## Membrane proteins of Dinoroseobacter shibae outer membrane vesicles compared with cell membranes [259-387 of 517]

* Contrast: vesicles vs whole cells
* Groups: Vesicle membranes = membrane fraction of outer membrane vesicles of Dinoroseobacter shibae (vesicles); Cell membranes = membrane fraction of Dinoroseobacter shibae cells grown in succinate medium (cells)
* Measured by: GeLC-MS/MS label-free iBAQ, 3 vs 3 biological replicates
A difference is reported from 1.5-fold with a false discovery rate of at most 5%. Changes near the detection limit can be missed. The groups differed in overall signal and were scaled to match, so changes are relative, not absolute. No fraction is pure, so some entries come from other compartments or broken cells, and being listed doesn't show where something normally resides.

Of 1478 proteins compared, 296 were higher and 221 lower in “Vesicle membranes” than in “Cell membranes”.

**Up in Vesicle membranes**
periplasmic binding protein[Dinoroseobacter shibae DFL-12 DSM 16493] (Dshi_1977): 14-fold, 3/3 agree, q=0.001; extracellular solute-binding protein family 5[Dinoroseobacter shibae DFL-12 DSM 16493] (Dshi_0872): 14-fold, 3/3 agree, q=0.002; CBS domain-containing protein (Dshi_1745): 14-fold, 3/3 agree, q=0.003; Ysc84 actin-binding domain-containing protein (Dshi_1564): 14-fold, 3/3 agree, q=0.009; sensor histidine kinase/response regulator[Dinoroseobacter shibae DFL-12 DSM 16493] (Dshi_3332): 13-fold, 3/3 agree, q=0.003; putative binding protein[Dinoroseobacter shibae DFL-12 DSM 16493] (Dshi_2543): 13-fold, 2/2 agree, q=0.02; ABC transporter related[Dinoroseobacter shibae DFL-12 DSM 16493] (Dshi_3056): 13-fold, 3/3 agree, q=0.004; DUF481 domain-containing protein (Dshi_2215): 13-fold, 3/3 agree, q=0.005; glucose-methanol-choline oxidoreductase[Dinoroseobacter shibae DFL-12 DSM 16493] (Dshi_1428): 13-fold, 3/3 agree, q=0.003; Invasion associated locus B family protein (Dshi_3314): 13-fold, 3/3 agree, q=0.003; OmpW family protein[Dinoroseobacter shibae DFL-12 DSM 16493] (Dshi_1299): 13-fold, 3/3 agree, q=0.002; putative hydrolase[Dinoroseobacter shibae DFL-12 DSM 16493] (Dshi_1953): 13-fold, 3/3 agree, q=0.01; penicillin-insensitive murein endopeptidase[Dinoroseobacter shibae DFL-12 DSM 16493] (Dshi_3338): 13-fold, 3/3 agree, q=0.002; histidinol dehydrogenase[Dinoroseobacter shibae DFL-12 DSM 16493] (Dshi_0979): 13-fold, 3/3 agree, q=0.001; iron-regulated protein[Dinoroseobacter shibae DFL-12 DSM 16493] (Dshi_0563): 13-fold, 3/3 agree, q=0.003; TadE family protein (Dshi_2269): 13-fold, 3/3 agree, q=0.001; periplasmic binding protein[Dinoroseobacter shibae DFL-12 DSM 16493] (Dshi_1533): 13-fold, 3/3 agree, q=0.003; penicillin-binding protein[Dinoroseobacter shibae DFL-12 DSM 16493] (Dshi_0142): 13-fold, 3/3 agree, q=0.001; extracellular solute-binding protein family 1[Dinoroseobacter shibae DFL-12 DSM 16493] (Dshi_0974): 12-fold, 3/3 agree, q=0.003.
Lipoprotein (Dshi_3088): 12-fold, 3/3 agree, q=0.01; outer membrane lipoprotein carrier protein[Dinoroseobacter shibae DFL-12 DSM 16493] (Dshi_0058): 12-fold, 3/3 agree, q=0.002; Lipoprotein (Dshi_3859): 12-fold, 3/3 agree, q=0.009; TRAP dicarboxylate transporter[Dinoroseobacter shibae DFL-12 DSM 16493] (Dshi_2752): 12-fold, 3/3 agree, q=0.003; monofunctional biosynthetic peptidoglycan[Dinoroseobacter shibae DFL-12 DSM 16493] (Dshi_3309): 12-fold, 3/3 agree, q=0.003; TRAP transporter solute receptor[Dinoroseobacter shibae DFL-12 DSM 16493] (Dshi_0993): 12-fold, 2/2 agree, q=0.04; Sua5/YciO/YrdC/YwlC family protein[Dinoroseobacter shibae DFL-12 DSM 16493] (Dshi_3084): 12-fold, 2/2 agree, q=0.02; flagellum-specific ATP synthase[Dinoroseobacter shibae DFL-12 DSM 16493] (Dshi_3246): 11-fold, 3/3 agree, q=0.003; ribose/xylose/arabinose/galactoside ABC-type[Dinoroseobacter shibae DFL-12 DSM 16493] (Dshi_0517): 11-fold, 3/3 agree, q=0.01; sugar ABC transporter, periplasmic sugar-binding[Dinoroseobacter shibae DFL-12 DSM 16493] (Dshi_3144): 11-fold, 3/3 agree, q=0.02; DNA polymerase III subunit beta[Dinoroseobacter shibae DFL-12 DSM 16493] (Dshi_3374): 11-fold, 3/3 agree, q=0.002; diaminopimelate decarboxylase[Dinoroseobacter shibae DFL-12 DSM 16493] (Dshi_3059): 11-fold, 3/3 agree, q=0.03; sn-glycerol-3-phosphate-binding periplasmic[Dinoroseobacter shibae DFL-12 DSM 16493] (Dshi_2014): 11-fold, 3/3 agree, q=0.003; DUF306 domain-containing protein (Dshi_2291): 11-fold, 3/3 agree, q=0.009; protein of unknown function DUF940 membrane[Dinoroseobacter shibae DFL-12 DSM 16493] (Dshi_3858): 10-fold, 3/3 agree, q=0.003; 4-hydroxy-tetrahydrodipicolinate reductase (dapB): 10-fold, 3/3 agree, q=0.01; Cytochrome c domain-containing protein (Dshi_2663): 10-fold, 3/3 agree, q=0.003; protein of unknown function DUF1111[Dinoroseobacter shibae DFL-12 DSM 16493] (Dshi_0564): 10-fold, 3/3 agree, q=0.008; putative alpha/beta hydrolase[Dinoroseobacter shibae DFL-12 DSM 16493] (Dshi_1594): 10-fold, 3/3 agree, q=0.009.
TRAP dicarboxylate transporter- DctP subunit[Dinoroseobacter shibae DFL-12 DSM 16493] (Dshi_1043): 10-fold, 3/3 agree, q=0.02; ABC-type cobalamin/Fe3+-siderophores transport[Dinoroseobacter shibae DFL-12 DSM 16493] (Dshi_0570): 10-fold, 3/3 agree, q=0.03; porin[Dinoroseobacter shibae DFL-12 DSM 16493] (Dshi_1590): 9.9-fold, 3/3 agree, q=0.003; FAD-linked oxidase[Dinoroseobacter shibae DFL-12 DSM 16493] (Dshi_2076): 9.9-fold, 3/3 agree, q=0.006; serine-type D-Ala-D-Ala carboxypeptidase[Dinoroseobacter shibae DFL-12 DSM 16493] (Dshi_0923): 9.8-fold, 3/3 agree, q=0.003; Chemotaxis protein (Dshi_3262): 9.8-fold, 3/3 agree, q=0.003; lysyl-tRNA synthetase[Dinoroseobacter shibae DFL-12 DSM 16493] (Dshi_2206): 9.7-fold, 3/3 agree, q=0.05; short-chain dehydrogenase/reductase SDR[Dinoroseobacter shibae DFL-12 DSM 16493] (Dshi_1339): 9.7-fold, 3/3 agree, q=0.003; toluene tolerance family protein[Dinoroseobacter shibae DFL-12 DSM 16493] (Dshi_0141): 9.6-fold, 3/3 agree, q=0.01; TRAP dicarboxylate transporter- DctP subunit[Dinoroseobacter shibae DFL-12 DSM 16493] (Dshi_0803): 9.5-fold, 3/3 agree, q=0.002; TRAP transporter - DctP subunit[Dinoroseobacter shibae DFL-12 DSM 16493] (Dshi_3157): 9.4-fold, 3/3 agree, q=0.008; TIGR02281 family clan AA aspartic protease (Dshi_1347): 9.4-fold, 2/2 agree, q=0.05; adenylate kinase[Dinoroseobacter shibae DFL-12 DSM 16493] (Dshi_3554): 9.4-fold, 2/2 agree, q=0.03; TRAP transporter - DctP subunit[Dinoroseobacter shibae DFL-12 DSM 16493] (Dshi_3153): 9.4-fold, 3/3 agree, q=0.01; 3-phosphoshikimate 1-carboxyvinyltransferase (aroA): 9.4-fold, 3/3 agree, q=0.006; DUF192 domain-containing protein (Dshi_1787): 9.3-fold, 3/3 agree, q=0.006; putative extracellular solute-binding protein[Dinoroseobacter shibae DFL-12 DSM 16493] (Dshi_2595): 9.3-fold, 3/3 agree, q=0.004; Uncharacterized protein (Dshi_0008): 9.3-fold, 3/3 agree, q=0.02; putative aminotransferase[Dinoroseobacter shibae DFL-12 DSM 16493] (Dshi_2228): 9.3-fold, 3/3 agree, q=0.008.
Lipoprotein (Dshi_0819): 9.2-fold, 3/3 agree, q=0.02; TonB-dependent receptor[Dinoroseobacter shibae DFL-12 DSM 16493] (Dshi_1449): 9-fold, 3/3 agree, q=0.003; Uncharacterized protein (Dshi_1957): 9-fold, 3/3 agree, q=0.003; Uncharacterized protein (Dshi_3109): 8.9-fold, 3/3 agree, q=0.006; sugar ABC transporter[Dinoroseobacter shibae DFL-12 DSM 16493] (Dshi_3127): 8.9-fold, 3/3 agree, q=0.007; putative sulfonate/nitrate transport system[Dinoroseobacter shibae DFL-12 DSM 16493] (Dshi_1453): 8.9-fold, 3/3 agree, q=0.005; conserved hypohtetical protein[Dinoroseobacter shibae DFL-12 DSM 16493] (Dshi_2938): 8.8-fold, 2/2 agree, q=0.04; flagellar hook protein FlgE[Dinoroseobacter shibae DFL-12 DSM 16493] (Dshi_3379): 8.8-fold, 3/3 agree, q=0.04.

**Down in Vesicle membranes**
DUF4239 domain-containing protein (Dshi_2642): 6.4-fold, 3/3 agree, q=0.04; phospholipid/glycerol acyltransferase[Dinoroseobacter shibae DFL-12 DSM 16493] (Dshi_3054): 6.3-fold, 3/3 agree, q=0.01; sec-independent protein translocase[Dinoroseobacter shibae DFL-12 DSM 16493] (Dshi_1345): 6.3-fold, 3/3 agree, q=0.008; rod shape-determining protein mreB[Dinoroseobacter shibae DFL-12 DSM 16493] (Dshi_0595): 6.3-fold, 3/3 agree, q=0.02; nicotinate-nucleotide--[Dinoroseobacter shibae DFL-12 DSM 16493] (Dshi_0788): 6.2-fold, 3/3 agree, q=0.02; partitioning protein ParA[Dinoroseobacter shibae DFL-12 DSM 16493] (Dshi_4213): 6.2-fold, 2/2 agree, q=0.04; SMODS and SLOG-associating 2TM effector domain-containing protein (Dshi_3209): 6.2-fold, 2/2 agree, q=0.02; ATP-dependent Clp protease ATP-binding subunit[Dinoroseobacter shibae DFL-12 DSM 16493] (Dshi_2939): 6.1-fold, 3/3 agree, q=0.02; holliday junction DNA helicase RuvB[Dinoroseobacter shibae DFL-12 DSM 16493] (Dshi_1105): 6.1-fold, 3/3 agree, q=0.01; putative chloride channel protein[Dinoroseobacter shibae DFL-12 DSM 16493] (Dshi_2412): 6.1-fold, 3/3 agree, q=0.02; putative mechanosensitive ion channel[Dinoroseobacter shibae DFL-12 DSM 16493] (Dshi_2998): 6-fold, 3/3 agree, q=0.02; protein of unknown function DUF815[Dinoroseobacter shibae DFL-12 DSM 16493] (Dshi_1346): 6-fold, 2/2 agree, q=0.02; phosphate transport system protein[Dinoroseobacter shibae DFL-12 DSM 16493] (Dshi_1537): 5.9-fold, 2/2 agree, q=0.03; ATP-dependent protease La[Dinoroseobacter shibae DFL-12 DSM 16493] (Dshi_1777): 5.9-fold, 3/3 agree, q=0.01; nitrogen assimilation regulator receiver[Dinoroseobacter shibae DFL-12 DSM 16493] (Dshi_1572): 5.9-fold, 3/3 agree, q=0.01; CRISPR-associated protein Cas5 family[Dinoroseobacter shibae DFL-12 DSM 16493] (Dshi_3218): 5.9-fold, 2/2 agree, q=0.04; endonuclease III[Dinoroseobacter shibae DFL-12 DSM 16493] (Dshi_3023): 5.9-fold, 2/2 agree, q=0.02; UDP-N-acetylglucosamine 1-carboxyvinyltransferase (murA): 5.9-fold, 3/3 agree, q=0.02; putative CBS domain and cyclic[Dinoroseobacter shibae DFL-12 DSM 16493] (Dshi_3557): 5.8-fold, 3/3 agree, q=0.02.
NADP-dependent malic enzyme[Dinoroseobacter shibae DFL-12 DSM 16493] (Dshi_3467): 5.8-fold, 3/3 agree, q=0.02; delta-aminolevulinic acid dehydratase[Dinoroseobacter shibae DFL-12 DSM 16493] (Dshi_1563): 5.7-fold, 3/3 agree, q=0.01; P-type DNA transfer ATPase VirB11[Dinoroseobacter shibae DFL-12 DSM 16493] (Dshi_3983): 5.7-fold, 3/3 agree, q=0.01; tRNA uridine 5-carboxymethylaminomethyl modification enzyme MnmG (mnmG): 5.7-fold, 3/3 agree, q=0.01; putative Vitamin B12-dependent ribonucleotide[Dinoroseobacter shibae DFL-12 DSM 16493] (Dshi_2949): 5.6-fold, 3/3 agree, q=0.02; putative modular PKS system[Dinoroseobacter shibae DFL-12 DSM 16493] (Dshi_1962): 5.6-fold, 3/3 agree, q=0.009; cytochrome containing L-lactate dehydrogenase[Dinoroseobacter shibae DFL-12 DSM 16493] (Dshi_2484): 5.5-fold, 3/3 agree, q=0.02; NADH-ubiquinone oxidoreductase chain 4L[Dinoroseobacter shibae DFL-12 DSM 16493] (Dshi_3806): 5.4-fold, 3/3 agree, q=0.01; spermidine/putrescine import ATP-binding[Dinoroseobacter shibae DFL-12 DSM 16493] (Dshi_1597): 5.4-fold, 3/3 agree, q=0.02; Formate--tetrahydrofolate ligase (fhs): 5.3-fold, 3/3 agree, q=0.01; NADH-quinone oxidoreductase subunit D (nuoD): 5.3-fold, 3/3 agree, q=0.01; Large ribosomal subunit protein bL17 (rplQ): 5.3-fold, 3/3 agree, q=0.05; NADH dehydrogenase (quinone)[Dinoroseobacter shibae DFL-12 DSM 16493] (Dshi_3807): 5.3-fold, 3/3 agree, q=0.02; UDP-N-acetylmuramate--L-alanine ligase (murC): 5.2-fold, 3/3 agree, q=0.02; uracil phosphoribosyltransferase[Dinoroseobacter shibae DFL-12 DSM 16493] (Dshi_0831): 5.2-fold, 3/3 agree, q=0.03; putative DNA helicase related protein[Dinoroseobacter shibae DFL-12 DSM 16493] (Dshi_0990): 5.2-fold, 3/3 agree, q=0.04; NAD(P) transhydrogenase, alpha subunit[Dinoroseobacter shibae DFL-12 DSM 16493] (Dshi_1233): 5.2-fold, 3/3 agree, q=0.008; lipid A ABC exporter family[Dinoroseobacter shibae DFL-12 DSM 16493] (Dshi_0852): 5.1-fold, 3/3 agree, q=0.006; putative anaerobic magnesium-protoporphyrin IX[Dinoroseobacter shibae DFL-12 DSM 16493] (Dshi_2637): 5-fold, 3/3 agree, q=0.04.
heavy metal transporting P-type ATPase[Dinoroseobacter shibae DFL-12 DSM 16493] (Dshi_3603): 5-fold, 3/3 agree, q=0.01; oxygen-independent coproporphyrinogen III[Dinoroseobacter shibae DFL-12 DSM 16493] (Dshi_0541): 5-fold, 3/3 agree, q=0.02; Ppx/GppA phosphatase[Dinoroseobacter shibae DFL-12 DSM 16493] (Dshi_0739): 4.9-fold, 3/3 agree, q=0.03; Large ribosomal subunit protein bL19 (rplS): 4.9-fold, 2/2 agree, q=0.04; TIGR02302 family protein (Dshi_3058): 4.9-fold, 3/3 agree, q=0.03; DNA polymerase III subunit epsilon[Dinoroseobacter shibae DFL-12 DSM 16493] (Dshi_3559): 4.8-fold, 3/3 agree, q=0.03; Membrane-anchored protein (Dshi_1286): 4.8-fold, 3/3 agree, q=0.02; tRNA modification GTPase MnmE (mnmE): 4.7-fold, 3/3 agree, q=0.03; two component integral membrane sensor signal[Dinoroseobacter shibae DFL-12 DSM 16493] (Dshi_3773): 4.7-fold, 3/3 agree, q=0.02; DNA polymerase III[Dinoroseobacter shibae DFL-12 DSM 16493] (Dshi_0650): 4.7-fold, 2/2 agree, q=0.02; nitrogen fixation protein fixI[Dinoroseobacter shibae DFL-12 DSM 16493] (Dshi_0667): 4.7-fold, 3/3 agree, q=0.03; protein of unknown function DUF583[Dinoroseobacter shibae DFL-12 DSM 16493] (Dshi_1175): 4.6-fold, 2/2 agree, q=0.05; sulfoacetaldehyde acetyltransferase[Dinoroseobacter shibae DFL-12 DSM 16493] (Dshi_0805): 4.6-fold, 3/3 agree, q=0.02; decarboxylating precorrin-6Y[Dinoroseobacter shibae DFL-12 DSM 16493] (Dshi_0173): 4.6-fold, 3/3 agree, q=0.02; capsule polysaccharide export[Dinoroseobacter shibae DFL-12 DSM 16493] (Dshi_0584): 4.5-fold, 3/3 agree, q=0.01; glucose-1-phosphate thymidylyltransferase[Dinoroseobacter shibae DFL-12 DSM 16493] (Dshi_4118): 4.5-fold, 3/3 agree, q=0.01; UspA domain protein[Dinoroseobacter shibae DFL-12 DSM 16493] (Dshi_1338): 4.4-fold, 3/3 agree, q=0.03; DUF502 domain-containing protein (Dshi_1546): 4.4-fold, 3/3 agree, q=0.03; putative quinone oxidoreductase[Dinoroseobacter shibae DFL-12 DSM 16493] (Dshi_2319): 4.4-fold, 2/2 agree, q=0.03.
cytochrome c-type biogenesis protein CycK[Dinoroseobacter shibae DFL-12 DSM 16493] (Dshi_3411): 4.4-fold, 3/3 agree, q=0.04; ABC peptide transporter[Dinoroseobacter shibae DFL-12 DSM 16493] (Dshi_0656): 4.4-fold, 2/2 agree, q=0.05; UDP-glucose 4-epimerase[Dinoroseobacter shibae DFL-12 DSM 16493] (Dshi_3868): 4.3-fold, 2/2 agree, q=0.05; type I secretion membrane fusion protein[Dinoroseobacter shibae DFL-12 DSM 16493] (Dshi_0138): 4.3-fold, 3/3 agree, q=0.02; glycine oxidase ThiO[Dinoroseobacter shibae DFL-12 DSM 16493] (Dshi_0914): 4.3-fold, 3/3 agree, q=0.01; Uncharacterized protein (Dshi_0480): 4.3-fold, 3/3 agree, q=0.02; Ribonuclease PH (rph): 4.3-fold, 3/3 agree, q=0.05.